== Glucose-methanol-choline oxidoreductase N-terminal domain-containing protein (At3g56060) in Arabidopsis thaliana [AT3G56060] ==

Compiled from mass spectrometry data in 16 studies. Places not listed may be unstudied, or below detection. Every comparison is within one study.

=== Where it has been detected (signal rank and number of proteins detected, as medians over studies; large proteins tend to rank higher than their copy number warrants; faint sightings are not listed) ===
- leaf epidermis (Arabidopsis thaliana with Fusarium graminearum)	no. 1200 of 3600 (1 study)
- leaf	no. 1600 of 4000 (2 studies, 620 to 2500)
- shoot	no. 1900 of 6100 (2 studies, 1700 to 2200)
- leaf epidermis	no. 1600 of 3700 (1 study)
- rosette	no. 2200 of 4600 (2 studies, 1700 to 2600)
- whole plant	no. 3700 of 7300 (2 studies, 2000 to 5300)
- seedling	no. 3400 of 5800 (5 studies, 1300 to 4300)

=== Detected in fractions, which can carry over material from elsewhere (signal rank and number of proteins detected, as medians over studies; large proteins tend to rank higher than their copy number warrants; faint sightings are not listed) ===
- leaf, apoplastic fluid	no. 150 of 1300 (1 study)
- leaf, cell wall	no. 440 of 2300 (1 study)

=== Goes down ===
- 90 min twilight vs 0 min twilight in wild type [rosettes of Arabidopsis thaliana Col-0 plants grown in 12 h light/12 h dark]: 1.6x (n=4)
- 72 h white light vs 0 h (etiolated) [whole seedlings of Arabidopsis thaliana Col-0 grown 3 days in the dark]: 2.2x (n=3)
- 96 h white light vs 0 h (etiolated) [whole seedlings of Arabidopsis thaliana Col-0 grown 3 days in the dark]: 2.6x (n=3)